Homo sapiens GSDMB, Gasdermin-B

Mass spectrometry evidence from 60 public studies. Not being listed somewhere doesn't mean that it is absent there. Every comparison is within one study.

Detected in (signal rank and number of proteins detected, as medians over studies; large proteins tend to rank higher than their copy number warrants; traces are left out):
ileal surface epithelium — #240 of 1100 (1 study)
Calu-3 cells (Homo sapiens with Severe acute respiratory syndrome coronavirus 2) — #1200 of 7500 (2 studies, 870 to 1600)
ileum — #1000 of 3500 (1 study)
intestinal organoid monolayers (Homo sapiens with microbial community) — #1400 of 6300 (1 study)
colon goblet cells — #1600 of 6800 (1 study)
jejunal enterocytes — #1600 of 6200 (1 study)
intestine — #1000 of 2600 (1 study)
tear fluid — #1100 of 2700 (6 studies, 870 to 1200)
duodenum — #800 of 1500 (1 study)
jejunal mucosa — #1700 of 6400 (1 study)
Capan-2 cells — #1500 of 4900 (1 study)
intestinal epithelial cell monolayers — #1600 of 5500 (1 study)
ocular surface — #970 of 1600 (1 study)
transplanted colon organoids — #1800 of 4700 (1 study)
pancreatic cancer cell lines — #1600 of 3500 (1 study)
pancreas — #2400 of 6200 (1 study)
rectal cancer — #2000 of 4000 (1 study)
colon mucosa — #1900 of 3700 (4 studies, 1500 to 2300)
enteroids — #2600 of 6300 (1 study)
pancreatic ductal adenocarcinoma xenograft (Homo sapiens with Mus musculus) — #1800 of 2800 (1 study)
SW1463 cells — #3100 of 8600 (1 study)
colon — #2600 of 4800 (3 studies, 2400 to 2700)
exocrine pancreas parenchyma — #2900 of 5900 (1 study)
colorectal tumor — #3000 of 6100 (3 studies, 2600 to 3000)
pancreatic stroma — #2800 of 5300 (1 study)
jejunal enteroids — #3200 of 6700 (1 study)
KM12L4a cells — #3100 of 5600 (1 study)
colon organoids — #3600 of 7500 (1 study)
urinary bladder — #2800 of 4600 (1 study)
metastatic pancreatic ductal adenocarcinoma tumor — #3500 of 7000 (1 study)
KM12 cells — #3100 of 5500 (2 studies, 2200 to 4000)
colorectal adenoma — #3000 of 5200 (2 studies, 2700 to 3400)
pancreatic tumor — #3900 of 8200 (2 studies, 2800 to 4900)
nasal epithelium ALI culture (Homo sapiens with Severe acute respiratory syndrome coronavirus 2) — #2900 of 4300 (1 study)
nasal epithelium ALI culture — #3000 of 4300 (1 study)
KM12SM cells — #3800 of 6700 (1 study)
GP2d cells — #4000 of 6200 (1 study)
patient-derived tumoroids — #4600 of 6600 (1 study)
MIA PaCa-2 cells — #5700 of 8600 (1 study)
lung — #5800 of 8800 (1 study)

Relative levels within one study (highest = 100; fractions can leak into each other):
large intestine cancer cell lines 100, stomach cancer cell lines 44, liver cancer cell lines 23, autonomic ganglia cancer cell lines 19, down to pleura cancer cell lines 16
SK-BR-3 cells 100, HCC1954 cells 50, HCC1187 cells 19, HCC1937 cells 18, down to BT-549 cells 10

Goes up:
human A549 lung epithelial cells carrying an ISG15-promoter Renilla reporter (AIR cells); IFN-beta deltaS13 10x vs mock: quantified only in dS13 IFNb 10x (n=3)
human Caco-2 cells; TNFa-mix vs untreated: quantified only in TNFa-mix (n=6)
human Calu-3 cells; SARS-CoV-2 infection (24 h) vs mock: 1.6× (n=3)
human Calu-3 lung adenocarcinoma cells; ancestral SARS-CoV-2 (3 days) vs UV-inactivated ancestral virus: 2.8× (n=3)
human Calu-3 lung adenocarcinoma cells; ancestral SARS-CoV-2 (3 days) vs not infected: 2.8× (n=3)
human Calu-3 lung adenocarcinoma cells; alpha variant SARS-CoV-2 (3 days) vs not infected: 2.2× (n=3)
human Calu-3 lung adenocarcinoma cells; ancestral SARS-CoV-2 (7 days) vs UV-inactivated ancestral virus: 2.9× (n=3); this study has 2 more such comparisons
differentiated epithelial cells of human colon organoids grown in vitro vs stem cells of human colon organoids grown in vitro; differentiated cells vs stem cells: 1.7× (n=3)
colorectal cancer patient-derived organoid cells expanded in culture; interferon gamma (600 ng/ml, 48 h) vs DMSO vehicle control: 9.1× (n=3)
esophageal biopsies from humans; Barrett's esophagus vs normal esophagus: 1.9× (n=5)
microdissected parenchymal regions of pancreas from pancreatic ductal adenocarcinoma patients; neoplastic parenchyma vs histologically healthy acinar parenchyma: 2.7× (n=9)
human jejunal enteroids derived from adult stem cells; basal-out suspension culture vs Matrigel culture, both in differentiation medium for 6 days: 5.5× (n=4)
human jejunal enteroids derived from adult stem cells; apical-out suspension culture vs Matrigel culture, both in differentiation medium for 6 days: 6.5× (n=4)
human NCI-H1944 lung adenocarcinoma cells; IFN-γ (24 h) vs no IFN-γ, both with negative control siRNA: 2.1× (n=3)
human NCI-H1944 lung adenocarcinoma cells; IFN-γ (48 h) vs no IFN-γ, both with negative control siRNA: 2.6× (n=3)
human NCI-H1944 lung adenocarcinoma cells; IFN-γ (24 h) vs no IFN-γ, both with PTP4A1 siRNA: 2.1× (n=3)
human NCI-H1944 lung adenocarcinoma cells; IFN-γ (48 h) vs no IFN-γ, both with PTP4A1 siRNA: 2.7× (n=3)
laser-microdissected cells from formalin-fixed prostate tissue of a patient with signet ring cell carcinoma; signet ring carcinoma cells vs non-cancerous epithelial cells: quantified only in signet ring cells (n=3)

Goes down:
early-stage non-small cell lung cancer tumours; squamous cell carcinoma vs adenocarcinoma: 1.7× (n=32)
early-stage non-small cell lung cancer tumours; large cell carcinoma vs adenocarcinoma: 1.5× (n=22)
early-stage non-small cell lung cancer tumours; large cell neuroendocrine carcinoma vs adenocarcinoma: 1.8× (n=10)

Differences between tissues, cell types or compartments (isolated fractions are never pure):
Homo sapiens CD4+ T cells; nucleus vs cytosol, resting cells: 4.5× lower (n=3)
Homo sapiens CD4+ T cells; membrane/organelle fraction vs cytosol, resting cells: 3.2× lower (n=3)